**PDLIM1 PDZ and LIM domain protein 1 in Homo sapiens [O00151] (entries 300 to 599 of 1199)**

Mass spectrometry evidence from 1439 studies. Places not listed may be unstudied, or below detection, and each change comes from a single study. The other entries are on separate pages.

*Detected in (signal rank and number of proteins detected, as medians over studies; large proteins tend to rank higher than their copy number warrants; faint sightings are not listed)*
- naive pluripotent stem cells  no. 470 of 4300 (1 study)
- astrocytes  no. 460 of 4000 (3 studies, 310 to 890)
- chronic lymphocytic leukemia cells  no. 450 of 3800 (3 studies, 440 to 580)
- maternal-fetal contact region  no. 250 of 1200 (1 study)
- SiHa cells (Homo sapiens with Human papillomavirus type 16)  no. 460 of 3900 (1 study)
- fibroblastic foci  no. 330 of 2000 (2 studies, 250 to 410)
- subcutaneous adipose tissue  no. 410 of 3100 (4 studies, 380 to 870)
- cardiac microtissue  no. 430 of 3300 (1 study)
- placental villi (Homo sapiens with Zika virus)  no. 420 of 3200 (1 study)
- HSB-2 cells  no. 430 of 3300 (1 study)
- skin tumor  no. 600 of 6500 (1 study)
- gingiva  no. 280 of 1400 (1 study)
- A549-hACE2 cells (Homo sapiens with Severe acute respiratory syndrome coronavirus 2)  no. 620 of 6700 (1 study)
- neural retina  no. 210 of 810 (1 study)
- LS180 cells  no. 790 of 11000 (1 study)
- osteoblasts  no. 640 of 7100 (1 study)
- A549-hACE2 cells  no. 620 of 6700 (1 study)
- 293T cells (Homo sapiens with Severe acute respiratory syndrome coronavirus 2)  no. 660 of 7600 (1 study)
- glioblastoma cells  no. 630 of 6800 (4 studies, 380 to 2100)
- HCC827 cells  no. 510 of 4500 (2 studies, 470 to 560)
- OSU-CLL cells  no. 220 of 840 (1 study)
- kidney tubular epithelial cells  no. 740 of 9200 (1 study)
- hepatic progenitor cells  no. 450 of 3400 (1 study)
- TT cells  no. 700 of 8100 (1 study)
- left atrial appendage  no. 360 of 2200 (1 study)
- skeletal muscle  no. 360 of 2100 (17 studies, middle half 320 to 450)
- SUM159PT cells  no. 590 of 5600 (6 studies, 280 to 840)
- placenta barrier model  no. 670 of 7000 (1 study)
- H9 embryonic stem cells  no. 540 of 4600 (1 study)
- A549 cells (Homo sapiens with Severe acute respiratory syndrome coronavirus 2)  no. 510 of 4100 (4 studies, 200 to 760)
- A549 cells (Homo sapiens with Influenza A virus)  no. 680 of 7100 (4 studies, 530 to 1400)
- olfactory neuroepithelial cells  no. 440 of 2900 (1 study)
- ascending colon  no. 390 of 2300 (1 study)
- pancreatic ductal adenocarcinoma xenograft (Homo sapiens with Mus musculus)  no. 430 of 2800 (1 study)
- OE19 cells  no. 470 of 3200 (1 study)
- 1BR3-hTERT cells  no. 700 of 7400 (1 study)
- NCI-H838 cells  no. 460 of 3100 (1 study)
- HFF-1 cells (Homo sapiens with Human betaherpesvirus 5)  no. 580 of 5100 (1 study)
- MFM223 and MDA-MB-231 cells  no. 690 of 6900 (1 study)
- SU-DIPGXIII cells  no. 430 of 2600 (1 study)
- MDA-MB-231 cells  no. 540 of 4100 (38 studies, middle half 410 to 800)
- blastocyst  no. 640 of 5800 (1 study)
- Huh7 cells (Homo sapiens with SARS coronavirus)  no. 690 of 6500 (1 study)
- A549-ACE2 cells (Homo sapiens with Severe acute respiratory syndrome coronavirus 2)  no. 640 of 5700 (3 studies, 450 to 2000)
- SNU-C5 cells  no. 760 of 8000 (1 study)
- osteosarcoma cells  no. 720 of 7100 (1 study)
- SNU-C5 cells (Homo sapiens with Escherichia coli)  no. 820 of 9100 (1 study)
- alveoli  no. 320 of 1400 (1 study)
- T2 cells  no. 590 of 4700 (1 study)
- iPSC-derived astrocytes  no. 710 of 6800 (4 studies, 80 to 2300)
- Calu-3 cells  no. 750 of 7400 (2 studies, 630 to 870)
- dental pulp  no. 260 of 870 (1 study)
- embryonic stem cells  no. 730 of 7100 (6 studies, 510 to 1700)
- esophageal epithelium  no. 440 of 2500 (1 study)
- umbilical vein endothelial cells  no. 560 of 4100 (6 studies, 360 to 930)
- valve interstitial cells  no. 760 of 7600 (1 study)
- QH cells  no. 520 of 3500 (1 study)
- HFF-1 cells (Homo sapiens with Monkeypox virus)  no. 490 of 3000 (1 study)
- A549-ACE2 cells  no. 670 of 5700 (3 studies, 510 to 2500)
- right ventricle myocardium  no. 460 of 2600 (1 study)
- dermal interstitial fluid  no. 320 of 1300 (1 study)
- skin  no. 480 of 2900 (13 studies, middle half 350 to 570)
- pancreatic tumor epithelium  no. 500 of 3200 (1 study)
- hepatocyte spheroids  no. 500 of 3200 (3 studies, 480 to 520)
- epidermis  no. 410 of 2100 (4 studies, 150 to 850)
- HEK293 cells  no. 660 of 5400 (53 studies, middle half 470 to 930)
- DLD-1 cells  no. 560 of 3800 (9 studies, middle half 520 to 910)
- HFFF-TERT fibroblasts (Homo sapiens with Human betaherpesvirus 5)  no. 760 of 7000 (2 studies, 630 to 880)
- pancreatic tumor stroma  no. 400 of 1900 (1 study)
- brown adipocytes  no. 510 of 3100 (1 study)
- exocrine pancreas  no. 700 of 5800 (2 studies, 420 to 990)
- paraganglioma  no. 540 of 3500 (1 study)
- cortex-derived Silk-Ovarioids  no. 220 of 580 (1 study)
- Tig120 fibroblasts  no. 550 of 3500 (1 study)
- RPE1 cells  no. 510 of 3000 (6 studies, 270 to 740)
- oral squamous cell carcinoma tissue  no. 380 of 1700 (1 study)
- EBC-1 cells  no. 660 of 5000 (2 studies, 320 to 990)
- right atrial appendage  no. 590 of 3900 (1 study)
- left ventricle myocardium  no. 480 of 2700 (3 studies, 350 to 810)
- HUVEC-CS cells  no. 720 of 5900 (1 study)
- skin fibroblasts  no. 600 of 4100 (9 studies, middle half 470 to 640)
- KARPAS-45 cells  no. 550 of 3400 (1 study)
- BLM cells  no. 830 of 7700 (1 study)
- colon cancer cells  no. 740 of 6100 (1 study)
- mitral valve  no. 520 of 3000 (1 study)
- Expi293F cells  no. 560 of 3400 (1 study)
- MCF7-TR cells  no. 340 of 1300 (1 study)
- astrocytes (Homo sapiens with Human immunodeficiency virus 1 with Severe acute respiratory syndrome coronavirus 2)  no. 720 of 5600 (1 study)
- CuFi-5 cells  no. 580 of 3700 (1 study)
- HepaRG cells  no. 450 of 2200 (3 studies, 280 to 520)
- mobilized peripheral blood CD34+ cells  no. 880 of 8300 (1 study)
- skeletal muscle fibers  no. 450 of 2200 (7 studies, 330 to 650)
- KBM-7 cells  no. 850 of 7500 (1 study)
- 1321N1 cells  no. 1000 of 11000 (1 study)
- chorionic villus  no. 260 of 680 (1 study)
- iPS cells  no. 570 of 3400 (5 studies, 430 to 1100)
- skeletal muscle interstitial fluid  no. 190 of 380 (1 study)
- NT2 cells  no. 770 of 6100 (2 studies, 520 to 1000)
- IMR-90 cells  no. 850 of 7500 (1 study)
- Huh7 xenograft tumor (Homo sapiens with Mus musculus)  no. 660 of 4400 (1 study)
- CD34+ bone marrow cells  no. 640 of 4100 (1 study)
- HT-29 cells  no. 840 of 7100 (6 studies, 700 to 2100)
- ES-2 cells  no. 700 of 4800 (1 study)
- skeletal muscle myotubes  no. 590 of 3400 (2 studies, 520 to 650)
- SaOS-2 cells  no. 740 of 5400 (2 studies, 330 to 1100)
- SKM-1 cells  no. 780 of 6000 (1 study)
- medulla-derived Silk-Ovarioids  no. 240 of 580 (1 study)
- 2-cell embryo  no. 790 of 6100 (1 study)
- adipose-derived stem cells  no. 560 of 3100 (1 study)
- HepAD38 cells  no. 680 of 4400 (1 study)
- Burkitt lymphoma tumor  no. 720 of 4900 (1 study)
- type 1 skeletal muscle fibers  no. 450 of 1900 (1 study)
- GP2d cells  no. 810 of 6200 (1 study)
- coronary artery  no. 310 of 880 (1 study)
- fibroblasts  no. 780 of 5700 (6 studies, 260 to 1200)
- HCC1937 cells  no. 660 of 4100 (1 study)
- amnion  no. 480 of 2100 (1 study)
- HEK293T cells  no. 710 of 4700 (50 studies, middle half 500 to 1100)
- A549 cells (Homo sapiens with Simian adenovirus Y25 with Severe acute respiratory syndrome coronavirus 2)  no. 840 of 6400 (1 study)
- bone marrow stromal stem cells  no. 640 of 3700 (1 study)
- pluripotent stem cells  no. 790 of 5600 (1 study)
- Caki-1 cells  no. 490 of 2200 (3 studies, 200 to 570)
- H4 cells  no. 750 of 5100 (1 study)
- 293T cells  no. 770 of 5400 (2 studies, 690 to 860)
- acute myeloid leukemia cells  no. 690 of 4300 (1 study)
- SK-BR-3 cells  no. 790 of 5600 (3 studies, 210 to 2400)
- tonsil  no. 640 of 3600 (2 studies, 270 to 1000)
- breast  no. 510 of 2300 (6 studies, 330 to 840)
- MKN cells  no. 500 of 2200 (1 study)
- DU145 cells  no. 840 of 6200 (2 studies, 760 to 930)
- adrenal medulla  no. 530 of 2400 (1 study)
- bladder cancer cell lines  no. 750 of 4900 (1 study)
- LS174T cells  no. 640 of 3500 (1 study)
- bone marrow mesenchymal progenitor cells  no. 640 of 3500 (1 study)
- AML blasts  no. 820 of 5800 (2 studies, 710 to 940)
- breast tumor  no. 620 of 3200 (9 studies, middle half 480 to 830)
- mammary gland  no. 330 of 950 (1 study)
- bronchoalveolar lavage fluid  no. 460 of 1800 (5 studies, 180 to 1900)
- ovarian carcinoma  no. 720 of 4400 (1 study)
- pancreatic neuroendocrine neoplasm  no. 910 of 7000 (1 study)
- K562 cells  no. 850 of 6100 (21 studies, middle half 680 to 900)
- epithelial cells  no. 580 of 2900 (1 study)
- HFFF2 cells  no. 900 of 6700 (1 study)
- PC-3 and PC-3M cells  no. 560 of 2600 (1 study)
- VM-Cub-1 cells  no. 540 of 2400 (1 study)
- hepatic stellate cells  no. 880 of 6400 (1 study)
- HPNE cells  no. 780 of 4900 (1 study)
- neural stem cells  no. 1000 of 8400 (2 studies, 520 to 1500)
- UM-UC-3 cells  no. 710 of 4100 (2 studies, 570 to 860)
- lung alveoli  no. 460 of 1700 (1 study)
- anus  no. 560 of 2600 (1 study)
- SET-2 cells  no. 860 of 5900 (1 study)
- monocytes  no. 650 of 3400 (2 studies, 230 to 1100)
- HAP1 cells  no. 940 of 7000 (12 studies, middle half 720 to 1300)
- prostate cancer cells  no. 940 of 7100 (3 studies, 100 to 1100)
- liver spheroids  no. 680 of 3700 (2 studies, 560 to 800)
- LNCaP-abl cells  no. 490 of 1900 (1 study)
- MCF10A cells  no. 660 of 3400 (11 studies, middle half 500 to 930)
- DKFZ-BT66 cells  no. 850 of 5700 (1 study)
- Caki-2 cells  no. 650 of 3300 (1 study)
- aortic smooth muscle cells  no. 820 of 5300 (1 study)
- peripheral blood leukemia cells  no. 850 of 5600 (3 studies, 470 to 970)
- 143B cells  no. 770 of 4500 (1 study)
- BJ fibroblasts  no. 570 of 2500 (1 study)
- pancreatic duct-like organoids  no. 820 of 5200 (2 studies, 740 to 910)
- mesenchymal stem cells  no. 800 of 4800 (4 studies, 600 to 990)
- gingival crevicular fluid  no. 340 of 880 (1 study)
- placenta  no. 460 of 1600 (3 studies, 420 to 610)
- THP-1 cells (Homo sapiens with Mycobacterium marinum)  no. 640 of 3100 (1 study)
- ovarian clear cell carcinoma cells  no. 910 of 6100 (1 study)
- kidney tubules  no. 820 of 5000 (1 study)
- Kasumi-1 cells  no. 780 of 4500 (3 studies, 560 to 1200)
- fibroblasts (Homo sapiens with Murine respirovirus)  no. 1000 of 7300 (1 study)
- SUIT-2 cells  no. 560 of 2300 (2 studies, 310 to 810)
- nasal secretions  no. 440 of 1400 (1 study)
- BxPC-3 cells  no. 680 of 3300 (3 studies, 160 to 690)
- neural progenitor cells  no. 810 of 4700 (4 studies, 360 to 2900)
- pleura  no. 880 of 5500 (1 study)
- stem cell-derived cardiomyocyte aggregates  no. 740 of 4000 (1 study)
- H4 neuroglioma cells  no. 700 of 3500 (1 study)
- OCI-AML5 cells  no. 910 of 5900 (1 study)
- KMS-34 cells  no. 810 of 4700 (1 study)
- RT-112 cells  no. 610 of 2600 (2 studies, 220 to 1000)
- cultured breast cell line  no. 1000 of 6900 (1 study)
- CD34+ hematopoietic stem/progenitor cells  no. 1000 of 7000 (1 study)
- A375 cells  no. 910 of 5600 (14 studies, middle half 750 to 1600)
- SW1463 cells  no. 1100 of 8600 (1 study)
- proximal tubular epithelial cells  no. 970 of 6400 (1 study)
- primary hepatocytes  no. 860 of 4900 (3 studies, 840 to 910)
- Jurkat cells  no. 920 of 5600 (19 studies, middle half 760 to 1200)
- BT-549 cells  no. 940 of 5900 (4 studies, 430 to 1500)
- bone marrow leukemic blasts  no. 580 of 2200 (1 study)
- colon submucosa/wall  no. 680 of 3000 (1 study)
- MCF7 and T47D cells  no. 1100 of 7400 (1 study)
- adipocytes  no. 760 of 3700 (2 studies, 260 to 1300)
- SK-OV-3 cells  no. 820 of 4400 (4 studies, 370 to 2500)
- MDA-MB-436 cells  no. 500 of 1600 (1 study)
- anterior lens capsule  no. 920 of 5500 (1 study)
- bone marrow  no. 780 of 3800 (2 studies, 770 to 780)
- OCI-Ly1 cells  no. 1100 of 7900 (1 study)
- C3A cells  no. 740 of 3400 (1 study)
- white blood cells  no. 580 of 2100 (2 studies, 370 to 790)
- HEK293T cells (Homo sapiens with Human immunodeficiency virus 2)  no. 360 of 820 (1 study)
- HBLAK cells  no. 620 of 2400 (1 study)
- adrenal gland  no. 1000 of 6300 (3 studies, 890 to 1900)
- cancer cell lines  no. 1000 of 6600 (1 study)
- colorectal cancer organoids  no. 1000 of 6200 (3 studies, 550 to 1100)
- bile duct  no. 670 of 2800 (2 studies, 540 to 800)
- NCI-H292 cells  no. 580 of 2000 (1 study)
- PSN1 cells  no. 1200 of 8900 (1 study)
- Calu-3 cells (Homo sapiens with Severe acute respiratory syndrome coronavirus 2)  no. 1100 of 7400 (4 studies, 640 to 1600)
- 3D intestinal model  no. 430 of 1100 (1 study)
- rectal cancer  no. 830 of 4000 (1 study)
- lymph node perfusate  no. 510 of 1500 (1 study)
- LN-18 cells  no. 640 of 2300 (1 study)
- Huh7 cells (Homo sapiens with Dengue virus)  no. 580 of 1800 (1 study)
- muscle-tendon tissue  no. 750 of 3000 (1 study)
- pancreatic stroma  no. 610 of 2000 (1 study)
- liver  no. 930 of 4700 (21 studies, middle half 660 to 1100)
- NCM460 cells  no. 500 of 1300 (1 study)
- thyroid  no. 600 of 1900 (3 studies, 460 to 930)
- A549 cells (Homo sapiens with Human adenovirus C serotype 5)  no. 1000 of 5600 (1 study)
- renal proximal tubular epithelial cells  no. 1200 of 7500 (1 study)
- THP-1 cells  no. 920 of 4400 (19 studies, middle half 550 to 1300)
- JJN-3 cells  no. 1300 of 8400 (1 study)
- pancreas  no. 830 of 3600 (6 studies, 120 to 1600)
- exocrine pancreas parenchyma  no. 690 of 2500 (1 study)
- mural thrombus  no. 590 of 1700 (1 study)
- visceral adipose tissue  no. 670 of 2300 (3 studies, 340 to 920)
- SK-MEL-147 cells  no. 1300 of 8000 (1 study)
- craniopharyngioma  no. 860 of 3600 (1 study)
- MelJuso cells  no. 840 of 3400 (1 study)
- gastric tumor tissue immune cells  no. 580 of 1600 (1 study)
- blood serum  no. 450 of 980 (2 studies, 330 to 570)
- kidney tubulointerstitium  no. 1200 of 6800 (1 study)
- nasal mucosa  no. 910 of 4000 (1 study)
- BT-474 cells  no. 1100 of 5800 (4 studies, 670 to 2500)
- PNT1A cells  no. 1100 of 5300 (1 study)
- cervical squamous cell carcinoma cells  no. 1200 of 6300 (1 study)
- NUGC cells  no. 690 of 2200 (1 study)
- embryoid bodies  no. 1200 of 7200 (1 study)
- LNCaP AI cells  no. 1200 of 6700 (1 study)
- SK-HEP-1 cells  no. 890 of 3600 (1 study)
- MOLT-16 cells  no. 860 of 3400 (1 study)
- THP-1 cells (Homo sapiens with Semliki Forest virus)  no. 1000 of 4900 (1 study)
- germinal vesicle oocytes  no. 1200 of 6000 (1 study)
- blood plasma  no. 370 of 630 (8 studies, middle half 260 to 450)
- WM-266-4 cells  no. 740 of 2500 (1 study)
- neuroepithelial stem cells  no. 850 of 3200 (1 study)
- MKN45 cells  no. 740 of 2400 (1 study)
- HCT116 cells  no. 1100 of 5100 (34 studies, middle half 950 to 1400)
- pancreatic stellate cells  no. 770 of 2600 (2 studies, 120 to 1400)
- Huh7 cells (Homo sapiens with MERS coronavirus)  no. 1200 of 6900 (1 study)
- ventricular zone  no. 770 of 2600 (1 study)
- MDA-MB-468 cells  no. 1100 of 5600 (5 studies, 1100 to 1800)
- MD55A3 cells  no. 1300 of 7700 (1 study)
- mature scar  no. 570 of 1400 (1 study)
- LM3 cells  no. 1100 of 5300 (1 study)
- decidua  no. 670 of 1900 (1 study)
- H460 cells  no. 1100 of 4800 (2 studies, 1000 to 1100)
- myoblasts (Homo sapiens with Zika virus)  no. 890 of 3300 (1 study)
- SUIT-2.028 cells  no. 650 of 1700 (1 study)
- breast lobules  no. 470 of 900 (1 study)
- renal proximal tubular epithelial cells (Homo sapiens with BK polyomavirus)  no. 1400 of 7500 (1 study)
- LS1034 cells  no. 1400 of 7900 (1 study)
- hepatocytes  no. 940 of 3500 (7 studies, 710 to 1600)
- AMO-1 cells  no. 990 of 3900 (2 studies, 840 to 1100)
- HEK293T cells (Homo sapiens with Human immunodeficiency virus 1)  no. 450 of 800 (1 study)
- PeTa cells  no. 970 of 3700 (1 study)
- dermis  no. 800 of 2500 (2 studies, 300 to 1300)
- SiHa cells  no. 610 of 1400 (1 study)
- Hs 578T cells  no. 1200 of 5600 (2 studies, 810 to 1600)
- medulloblastoma tumor  no. 1500 of 8300 (1 study)
- MEL202 R625G-DEG cells  no. 1400 of 7900 (1 study)
- medulloblastoma  no. 1400 of 7700 (2 studies)
- SF188 cells  no. 870 of 2800 (1 study)
- H1792 cells  no. 890 of 2900 (1 study)
- AML cells  no. 1300 of 6000 (3 studies, 630 to 2800)
- SU.86.86 cells  no. 1500 of 7900 (1 study)
- saliva  no. 580 of 1200 (1 study)
- melanoma  no. 1500 of 7300 (3 studies, 990 to 3400)
- 3D intestinal model (Homo sapiens with Entamoeba histolytica)  no. 600 of 1200 (1 study)
- RPMI-8226 cells  no. 1300 of 6200 (2 studies, 1000 to 1700)
- occipital artery  no. 1100 of 4200 (1 study)
- PEO1 cells  no. 1400 of 6300 (1 study)
- SKOV3-IP1 cells  no. 1400 of 6300 (1 study)
- T47D cells  no. 1200 of 4800 (7 studies, 900 to 2400)
- gingival epithelial cells  no. 580 of 1100 (1 study)
- teratoma  no. 1000 of 3400 (1 study)
- OMM2.3 cells  no. 990 of 3300 (1 study)
- BPH1 cells  no. 690 of 1600 (1 study)
- mammary epithelial and breast cancer cell lines  no. 1100 of 4300 (1 study)
- triple-negative breast cancer cells  no. 830 of 2300 (1 study)
- bone marrow stromal cells  no. 920 of 2800 (2 studies, 530 to 1300)
- MDA-MB-415 cells  no. 1100 of 4000 (1 study)
- breast cell lines  no. 850 of 2300 (1 study)
- myoblasts  no. 900 of 2700 (2 studies, 870 to 940)
- olfactory mucosa  no. 1000 of 3300 (1 study)
- cultured adipocytes  no. 1400 of 6000 (1 study)
- BT-20 cells  no. 1400 of 6000 (2 studies, 1300 to 1500)